**Positive-mode reversed-phase LC-MS metabolites in hippocampus of sedentary adult male F344 rats**

This page covers the hippocampus of six-month-old male Fischer 344 rats kept as sedentary controls alongside an eight-week progressive treadmill endurance program. To match handling, controls stood on a stationary treadmill for 15 minutes a day, five days a week. Powdered tissue was analysed by untargeted reversed-phase LC-MS in positive ion mode, a setup well suited to phospholipids, acylcarnitines and nitrogen-containing small molecules.

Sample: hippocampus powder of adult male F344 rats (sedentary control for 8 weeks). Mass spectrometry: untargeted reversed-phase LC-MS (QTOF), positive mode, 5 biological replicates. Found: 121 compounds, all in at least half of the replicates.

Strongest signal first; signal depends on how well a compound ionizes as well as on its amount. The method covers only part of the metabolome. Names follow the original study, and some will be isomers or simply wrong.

• LPC 16:0
• LPC 20:4
• LPC 18:1
• PC 34:1
• CAR 18:1
• PC 32:0
• PC 38:6
• CAR 16:0
• CAR 16:1
• LPC 20:3
• SM 36:2;O2
• PC 40:6
• CAR 14:0
• Deoxyguanosine
• SM 36:1;O2
• DG 34:1
• PC 30:0
• CAR 18:0
• PC 32:1
• Hypoxanthine
• PC 36:2
• Nicotinamide
• Glycerophosphocholine
• DG 18:1_18:1
• LPC 18:2
• CAR 2:0
• Guanine
• PC 34:2
• CAR 12:0
• PC 36:3
• SM 42:2;O2
• Inosine
• MG 16:0
• CAR 14:1
• LPC 16:1
• MG 18:1
• PC 40:8
• CAR 18:2
• Pantothenic acid
• PC 34:4
• CAR 4:0
• SM 38:1;O2
• Choline
• PC 34:3
• SM 34:2;O2
• LPC 17:0
• PC 36:4
• Cholesterol
• CAR 16:3
• Uracil
• Pyroglutamic acid
• CAR 3:0
• DG 36:3
• PC 32:2
• GMP
• PC 28:0
• 5'-Methylthioadenosine
• N-Acetylaspartic acid
• CAR 5:0
• CAR 5:0;OH
• PC 35:2
• LPE 18:0
• LPC 20:0
• Sphingosine 1-phosphate
• LPC 14:0
• SM 32:1;O2
• DG 34:2
• Valine
• SM 42:1;O2
• SM 40:1;O2
• Leucine or Isoleucine
• Phenylalanine
• CAR 12:1
• CAR 10:0
• Sphingosine
• Leucine
• Tryptophan
• DG 32:0
• PC 33:2
• CAR 6:0
• FA 18:1
• CAR 14:2
• SM 32:2;O2
• LPC 15:0
• CAR 8:0
• Isoleucine
• Glutamine
• CAR 20:0
• DG 32:1
• alpha-Tocopherol
• Ile-Pro
• Leu-Pro
• CAR 16:2
• CAR 4:0;OH
• Proline
• MG 14:0
• Sphinganine
• Methionine
• CAR 10:1
• gamma-Glutamylleucine
• Cytidine
• N-Acetylneuraminic acid
• Glucose
• Glycocholic acid
• Urocanic acid
• LPE 18:2
• Ile-Val
• Dimethylglycine
• CAR 10:0;OH
• CAR 5:1
• Spermidine
• Aminobutyric acid
• gamma-Glutamylisoleucine
• CAR 8:0;OH
• FA 18:2
• CAR 11:0
• Glu-Phe
• Kynurenine
• FA 12:0;NH2
• CAR 9:0
• CAR 8:1

Lysophosphatidylcholines, phosphatidylcholines and long-chain acylcarnitines make up most of the highest-ranked features, reflecting both their abundance in membranes and their strong response in positive-mode electrospray. Sphingomyelins such as SM 36:1;O2 and SM 36:2;O2 rank high as well, in keeping with myelinated brain tissue. Nucleoside breakdown products and N-acetylaspartic acid, a metabolite concentrated in neurons, round out the list.